VIT_02s0012g01330 Arf-GAP domain-containing protein in Vitis vinifera [D7TTW7]

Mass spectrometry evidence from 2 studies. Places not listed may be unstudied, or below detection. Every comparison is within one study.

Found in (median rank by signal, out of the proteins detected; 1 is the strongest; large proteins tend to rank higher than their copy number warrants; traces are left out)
* leaf petiole (Vitis vinifera with Grapevine red blotch virus)	rank 440 of 4000 (1 study)
* leaf petiole	rank 490 of 3900 (1 study)
* berry mesocarp	rank 760 of 1400 (1 study)
* young leaf (Vitis vinifera with Grapevine red blotch virus)	rank 1000 of 2400 (1 study)
* young leaf	rank 1100 of 2400 (1 study)
* leaf (Vitis vinifera with Grapevine red blotch virus)	rank 1400 of 3000 (1 study)
* leaf	rank 1600 of 2900 (1 study)

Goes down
* veraison vs pre-veraison [berry mesocarp of Niagara Rosada grapevine]: 1.8x (n=3)
* post-veraison vs pre-veraison [berry mesocarp of Niagara Rosada grapevine]: 2.9x (n=3)